Title: TBC1D24 – TBC1 domain family member 24 in Homo sapiens [Q9ULP9] (entries 1 to 248 of 497)

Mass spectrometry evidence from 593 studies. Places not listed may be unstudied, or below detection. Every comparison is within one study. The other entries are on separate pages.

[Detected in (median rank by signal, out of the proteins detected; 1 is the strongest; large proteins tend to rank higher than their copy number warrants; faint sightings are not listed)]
- small airway  no. 200 of 2600 (1 study)
- CA1 region of hippocampus  no. 290 of 5300 (1 study)
- blood  no. 270 of 3400 (1 study)
- middle temporal gyrus  no. 520 of 3200 (1 study)
- temporal cortex  no. 640 of 4800 (2 studies, 490 to 780)
- sensorimotor cortex  no. 640 of 3200 (1 study)
- perirhinal cortex  no. 860 of 4900 (1 study)
- entorhinal cortex  no. 940 of 4800 (1 study)
- cerebral cortex  no. 1000 of 5500 (5 studies, 730 to 1300)
- retina  no. 890 of 4100 (2 studies, 690 to 1100)
- hippocampus  no. 950 of 4100 (4 studies, 280 to 1300)
- exocrine pancreas  no. 1100 of 5800 (2 studies, 820 to 1500)
- hippocampal graft (Homo sapiens with Mus musculus)  no. 1300 of 7600 (1 study)
- iPSC-derived dopaminergic neurons  no. 1400 of 8800 (1 study)
- red blood cells  no. 480 of 840 (3 studies, 360 to 600)
- articular chondrocytes  no. 1400 of 7200 (1 study)
- iPSC-derived neuronal cells  no. 1500 of 7600 (1 study)
- iPSC-derived neural cells  no. 1600 of 8300 (1 study)
- induced neurons  no. 1300 of 5900 (5 studies, 1000 to 2400)
- premotor cortex  no. 1100 of 3700 (1 study)
- prefrontal cortex  no. 740 of 1600 (3 studies, 720 to 1400)
- medulloblastoma tumor  no. 1700 of 8300 (1 study)
- olfactory bulb  no. 1000 of 3000 (2 studies, 970 to 1100)
- cerebellum  no. 1100 of 3700 (5 studies, 1000 to 2000)
- Merkel cell carcinoma xenograft tumor (Homo sapiens with Mus musculus)  no. 2000 of 11000 (1 study)
- substantia nigra  no. 1400 of 5000 (2 studies, 1200 to 1600)
- medulloblastoma  no. 1700 of 7700 (2 studies, 1700 to 1800)
- skull bone marrow  no. 1300 of 4300 (1 study)
- iPSC-derived neurons  no. 1700 of 6900 (5 studies, 1400 to 4100)
- IMR-90 cells  no. 1800 of 7500 (1 study)
- cortical organoids  no. 1500 of 4900 (4 studies, 1000 to 3200)
- brain organoids (Homo sapiens with Oropouche virus)  no. 1500 of 5200 (1 study)
- neurons  no. 1700 of 5800 (1 study)
- skin tumor  no. 1800 of 6500 (1 study)
- kidney tubulointerstitium  no. 1900 of 6800 (1 study)
- frontal cortex  no. 1400 of 3900 (4 studies, 530 to 2500)
- anterior lens capsule  no. 1800 of 5500 (1 study)
- WaGa cells (Homo sapiens with Merkel cell polyomavirus)  no. 1600 of 4200 (1 study)
- dorsolateral prefrontal cortex  no. 1300 of 2800 (1 study)
- brain  no. 1700 of 4700 (5 studies, 1500 to 2000)
- temporal lobe  no. 1500 of 3800 (1 study)
- NCI-H660 cells  no. 2400 of 9500 (1 study)
- MRC-5 cells (Homo sapiens with Simian adenovirus Y25 with Severe acute respiratory syndrome coronavirus 2)  no. 1900 of 5900 (1 study)
- cortical neurons  no. 1200 of 2200 (1 study)
- meninges  no. 1300 of 2800 (2 studies, 530 to 2200)
- iPSC-derived midbrain progenitor cells  no. 2100 of 6700 (1 study)
- double-positive cells  no. 2000 of 5800 (1 study)
- stem cell-derived cardiomyocyte aggregates  no. 1600 of 4000 (1 study)
- MRC-5 cells  no. 2000 of 5900 (1 study)
- DKFZ-BT66 cells  no. 2000 of 5700 (1 study)
- mesangial cells  no. 2200 of 6800 (1 study)
- sperm  no. 1900 of 5000 (5 studies, 550 to 3000)
- neural stem cells  no. 2500 of 8400 (2 studies, 2400 to 2500)
- white matter  no. 1600 of 3600 (3 studies, 420 to 1800)
- amygdala  no. 1100 of 1700 (1 study)
- SNU-423 cells  no. 2200 of 6600 (1 study)
- iPSC-derived cortical neurons  no. 2000 of 5500 (2 studies, 1000 to 3000)
- pancreatic islets  no. 1900 of 4700 (3 studies, 1800 to 2000)
- synovial membrane  no. 2300 of 7000 (1 study)
- HCCLM3 cells  no. 2100 of 5800 (1 study)
- Caco-2 cells  no. 2200 of 6000 (2 studies, 1000 to 3400)
- THP-1 macrophages  no. 2100 of 5600 (3 studies, 1600 to 4000)
- exocrine pancreas parenchyma  no. 2200 of 5900 (1 study)
- TT cells  no. 2600 of 8100 (1 study)
- Hep3B2.1-7 cells  no. 2300 of 6600 (1 study)
- UPMM2 cells  no. 1600 of 3000 (1 study)
- adipose tissue mast cells  no. 1600 of 3000 (1 study)
- heart left ventricle  no. 2200 of 5600 (2 studies, 800 to 3600)
- liver spheroids  no. 2300 of 5900 (1 study)
- U251 cells  no. 2400 of 6600 (2 studies, 1700 to 3100)
- NALM-6 cells  no. 2700 of 8100 (1 study)
- breast tumor  no. 2000 of 4700 (4 studies, 1500 to 3300)
- KM12SM cells  no. 2400 of 6700 (1 study)
- A549 cells (Homo sapiens with Simian adenovirus Y25 with Severe acute respiratory syndrome coronavirus 2)  no. 2400 of 6400 (1 study)
- H441 cells  no. 2700 of 7700 (2 studies, 2500 to 2800)
- KM12C cells  no. 2500 of 6800 (1 study)
- AML cells  no. 2400 of 6200 (2 studies, 1900 to 2800)
- prostate cancer organoids  no. 2600 of 7100 (1 study)
- pancreas  no. 2200 of 5400 (4 studies, 1600 to 3900)
- primary hepatocytes  no. 2300 of 5400 (2 studies, 2200 to 2300)
- soleus muscle  no. 2100 of 4700 (2 studies, 2000 to 2200)
- liver  no. 2100 of 4800 (17 studies, middle half 1700 to 2400)
- LS174T cells  no. 2400 of 6000 (1 study)
- iPSC-derived midbrain dopaminergic neurons  no. 2500 of 6800 (2 studies, 1900 to 3200)
- brainstem  no. 2000 of 4000 (1 study)
- kidney  no. 2000 of 4200 (4 studies, 1500 to 2500)
- MKL-1 cells (Homo sapiens with Merkel cell polyomavirus)  no. 1900 of 3900 (1 study)
- pelvis bone marrow  no. 2300 of 5500 (1 study)
- UPMM3 cells  no. 1800 of 3200 (1 study)
- patient-derived tumoroids  no. 2500 of 6600 (1 study)
- OVCAR-8 cells  no. 2500 of 6300 (2 studies, 2400 to 2500)
- 1321N1 cells  no. 3300 of 11000 (1 study)
- trophectoderm-like cells  no. 2900 of 8600 (1 study)
- MO3.13 cells  no. 1800 of 3100 (1 study)
- hepatocytes  no. 2000 of 4100 (7 studies, 1800 to 2800)
- DKFZ-BT40 cells  no. 2400 of 5600 (1 study)
- prostate tumor orthograft (Homo sapiens with Mus musculus)  no. 1800 of 3000 (1 study)
- prostate  no. 2200 of 4700 (2 studies, 1600 to 2900)
- hepatocyte spheroids  no. 1900 of 3400 (2 studies, 1700 to 2100)
- cerebral organoids  no. 2600 of 6100 (6 studies, 1800 to 3100)
- colon cancer cells  no. 2600 of 6100 (1 study)
- LS180 cells  no. 3400 of 11000 (1 study)
- kidney cortex  no. 2300 of 4600 (2 studies, 2100 to 2400)
- Ramos cells  no. 2700 of 6600 (3 studies, 2700 to 3500)
- HMy2.C1R cells  no. 2900 of 7700 (1 study)
- QBI-293 cells  no. 2800 of 7000 (1 study)
- neutrophils  no. 1800 of 2900 (1 study)
- lung  no. 2600 of 5800 (5 studies, 2200 to 4300)
- PeTa cells  no. 2100 of 3700 (1 study)
- PSN1 cells  no. 3200 of 8900 (1 study)
- D283 Med cells  no. 3400 of 9600 (1 study)
- dentate gyrus  no. 2400 of 4900 (1 study)
- differentiated neural progenitor cells  no. 2700 of 5900 (1 study)
- mammary epithelial and breast cancer cell lines  no. 2300 of 4300 (1 study)
- pancreatic stellate cells  no. 2300 of 4200 (1 study)
- high-grade glioma  no. 2300 of 4600 (1 study)
- BT-20 cells  no. 2700 of 6000 (2 studies, 2600 to 2800)
- Ishikawa cells  no. 2900 of 6800 (1 study)
- low-grade serous ovarian cancer cells  no. 2000 of 3400 (1 study)
- cultured cancer cells  no. 3200 of 8300 (1 study)
- A375R cells  no. 2600 of 5600 (1 study)
- MelJuSo cells  no. 2900 of 6700 (1 study)
- placenta barrier model  no. 3000 of 7000 (1 study)
- BE(2)-C cells  no. 3000 of 7400 (1 study)
- subcutaneous adipose tissue  no. 2400 of 4800 (2 studies, 1400 to 3400)
- T24 cells  no. 3100 of 7700 (2 studies, 3000 to 3200)
- telencephalic organoids  no. 2700 of 5900 (1 study)
- midbrain organoids  no. 2300 of 4400 (2 studies, 1500 to 3200)
- frontal lobe  no. 1900 of 3000 (1 study)
- MOLM-13 cells  no. 2900 of 6600 (2 studies, 2200 to 3500)
- HepG2 cells  no. 3000 of 7200 (15 studies, middle half 2300 to 3400)
- umbilical vein endothelial cells  no. 2800 of 6200 (2 studies, 2300 to 3400)
- iPSC-derived retinal pigment epithelium  no. 3100 of 7600 (1 study)
- Calu-3 cells (Homo sapiens with Severe acute respiratory syndrome coronavirus 2)  no. 3100 of 7500 (2 studies, 2700 to 3600)
- 92-1 cells  no. 2000 of 2900 (1 study)
- K029A cells  no. 3000 of 6600 (1 study)
- SK-MEL-28 cells  no. 3800 of 11000 (1 study)
- synovial fibroblasts  no. 2800 of 6000 (1 study)
- cultured adipocytes  no. 2900 of 6000 (1 study)
- thoracic aorta  no. 3000 of 6800 (1 study)
- iPSC-derived cardioids  no. 2500 of 4600 (1 study)
- JeKo-1 cells  no. 2800 of 5500 (1 study)
- BT-474 cells  no. 2900 of 6100 (3 studies, 2700 to 3500)
- THP-1 cells  no. 2900 of 6200 (4 studies, 1900 to 4200)
- pancreatic cancer cell lines  no. 2200 of 3500 (1 study)
- C3A cells  no. 2200 of 3400 (1 study)
- SaOS-2 cells  no. 3100 of 7000 (1 study)
- HEK293A cells  no. 2500 of 4400 (1 study)
- LGG275 astrocytoma cells  no. 2800 of 5300 (1 study)
- SNU-C5 cells (Homo sapiens with Escherichia coli)  no. 3600 of 9100 (1 study)
- iPSC-derived astrocytes  no. 3200 of 6900 (2 studies, 3000 to 3300)
- left ventricle  no. 3100 of 6700 (2 studies, 2800 to 3400)
- pluripotent stem cell-derived neurons  no. 2400 of 4100 (1 study)
- skin fibroblasts  no. 3300 of 7300 (2 studies, 2800 to 3800)
- HUVEC  no. 3500 of 8500 (3 studies, 2900 to 4100)
- A1847 cells  no. 2500 of 4400 (1 study)
- cardiac microtissue  no. 2200 of 3300 (1 study)
- lymphoma cell lines  no. 3700 of 9100 (1 study)
- dental pulp stem cells  no. 2500 of 4400 (1 study)
- HFFF2 cells (Homo sapiens with Human betaherpesvirus 5)  no. 3200 of 6800 (1 study)
- SW1463 cells  no. 3600 of 8600 (1 study)
- cardiac endothelial cells  no. 3600 of 8400 (1 study)
- HEK293 Flp-In cells  no. 3600 of 8400 (1 study)
- coronary artery endothelial cells  no. 2700 of 4800 (1 study)
- SH-SY5Y cells  no. 3400 of 7500 (11 studies, middle half 2900 to 3700)
- glioma stem cells  no. 3600 of 8500 (2 studies, 3300 to 4000)
- SNU-C5 cells  no. 3500 of 8000 (1 study)
- iPSC-derived astrocytes (Homo sapiens with JC polyomavirus)  no. 3400 of 7600 (1 study)
- iPSC-derived endothelial cells  no. 3200 of 6700 (1 study)
- occipital cortex  no. 2500 of 3800 (1 study)
- vertebra  no. 3000 of 5700 (1 study)
- HT-29 cells  no. 3800 of 9100 (3 studies, 3700 to 4300)
- glioblastoma cells  no. 3400 of 7200 (3 studies, 2200 to 3400)
- MEL202 R625G-DEG cells  no. 3600 of 7900 (1 study)
- blood outgrowth endothelial cells  no. 3700 of 8300 (1 study)
- OCI-Ly1 cells  no. 3600 of 7900 (1 study)
- pancreatic duct-like organoids  no. 2500 of 3900 (1 study)
- Ewing sarcoma cells  no. 3500 of 7300 (1 study)
- CHME3 cells  no. 2500 of 3800 (1 study)
- blood neutrophils  no. 2600 of 4200 (4 studies, 1600 to 2900)
- peripheral blood mononuclear cells  no. 3200 of 6300 (1 study)
- K562 cells  no. 3400 of 6900 (16 studies, middle half 2500 to 4000)
- PANC-1 cells  no. 3500 of 7200 (4 studies, 2800 to 4000)
- LUHMES cells  no. 2800 of 4700 (2 studies, 2400 to 3300)
- AC16 cells  no. 3300 of 6500 (2 studies, 2800 to 3800)
- skull  no. 2700 of 4200 (2 studies, 2200 to 3200)
- hTERT RPE-1 cells  no. 3700 of 7800 (2 studies, 3300 to 4000)
- lung endothelial cells  no. 3800 of 8500 (1 study)
- A673 cells  no. 3200 of 5900 (2 studies, 3000 to 3400)
- HFFF-TERT fibroblasts (Homo sapiens with Human betaherpesvirus 5)  no. 3500 of 7000 (2 studies, 3000 to 3900)
- Flp-In 293 cells  no. 3600 of 7700 (1 study)
- HL-60 cells  no. 3100 of 5500 (4 studies, 2300 to 4000)
- KM12L4a cells  no. 3100 of 5600 (1 study)
- SiHa cells (Homo sapiens with Human papillomavirus type 16)  no. 2600 of 3900 (1 study)
- MV4-11 cells  no. 3600 of 7400 (3 studies, 3500 to 4100)
- cultured breast cell line  no. 3500 of 6900 (1 study)
- parietal cortex  no. 2600 of 3700 (1 study)
- bone marrow mesenchymal stromal cells  no. 3200 of 5800 (1 study)
- blood platelets  no. 2700 of 4100 (1 study)
- leukemic stem/progenitor cells  no. 3700 of 7800 (1 study)
- Flp-In T-REx 293 cells  no. 3800 of 8300 (1 study)
- COR-L24 cells  no. 3900 of 8500 (1 study)
- pleura  no. 3100 of 5500 (1 study)
- AsPC-1 cells  no. 3100 of 5300 (2 studies, 2400 to 3800)
- MCF-7 cells  no. 3600 of 7000 (14 studies, middle half 3000 to 4300)
- HCT116 cells  no. 3500 of 6700 (16 studies, middle half 3000 to 3800)
- HFFF2 cells  no. 3500 of 6700 (1 study)
- LNCaP cells  no. 3400 of 6400 (4 studies, 2100 to 3600)
- SK-BR-3 cells  no. 3200 of 5700 (2 studies, 2900 to 3500)
- nasal epithelium ALI culture  no. 2800 of 4300 (1 study)
- skeletal muscle  no. 2900 of 4700 (3 studies, 1700 to 3000)
- HCT-15 cells  no. 3100 of 5400 (1 study)
- HEK293 cells  no. 3600 of 7200 (24 studies, middle half 3100 to 4400)
- interventricular septum  no. 3200 of 5400 (1 study)
- liver metastasis  no. 3600 of 7000 (1 study)
- nasal epithelium ALI culture (Homo sapiens with Severe acute respiratory syndrome coronavirus 2)  no. 2800 of 4300 (1 study)
- embryoid bodies  no. 4200 of 9500 (1 study)
- temporal artery  no. 2800 of 4200 (1 study)
- A-498 cells  no. 3700 of 7400 (1 study)
- myocardium  no. 3400 of 6000 (1 study)
- RKO cells  no. 3700 of 7100 (4 studies, 2900 to 4400)
- lung tumor  no. 3000 of 4700 (1 study)
- KM12 cells  no. 2900 of 4300 (1 study)
- SK-N-BE(2) cells  no. 3800 of 7600 (1 study)
- HEL cells  no. 3200 of 5500 (1 study)
- aortic endothelial cells  no. 4100 of 8600 (1 study)
- TEX cells  no. 3600 of 6800 (1 study)
- HEK293T cells  no. 3700 of 7200 (19 studies, middle half 3500 to 4500)
- OE33 cells  no. 3000 of 4600 (2 studies, 2500 to 3500)
- dermal fibroblasts  no. 3400 of 5800 (6 studies, 2200 to 4400)
- melanoma  no. 3800 of 7400 (2 studies, 3000 to 4600)
- endothelial colony forming cells  no. 4000 of 8300 (1 study)
- prostate cancer cells  no. 4000 of 8400 (2 studies, 3600 to 4500)
- LX-2 cells  no. 3800 of 7300 (2 studies, 3100 to 4500)
- MEG-01 cells  no. 3800 of 7300 (2 studies, 3700 to 3900)
- patient-derived glioblastoma cells  no. 2800 of 4100 (1 study)
- MCF7 and T47D cells  no. 3800 of 7400 (1 study)
- Jurkat cells  no. 3800 of 7100 (6 studies, 2200 to 4600)
- liver endothelial cells  no. 4100 of 8400 (1 study)
- SCaBER cells  no. 3300 of 5400 (1 study)
- carotid atherosclerotic plaque  no. 3000 of 4400 (1 study)
- neural progenitor cells  no. 3900 of 7300 (3 studies, 2800 to 4500)
- OCI-AML3 cells  no. 3000 of 4300 (1 study)
- mobilized peripheral blood CD34+ cells  no. 4100 of 8300 (1 study)
- monocyte-derived macrophages  no. 3500 of 5800 (2 studies, 3400 to 3500)
- HT-1080 cells  no. 4100 of 8200 (3 studies, 3300 to 4900)
- MAST109 cells  no. 4200 of 8700 (1 study)
- KYSE-270 cells  no. 4100 of 8300 (1 study)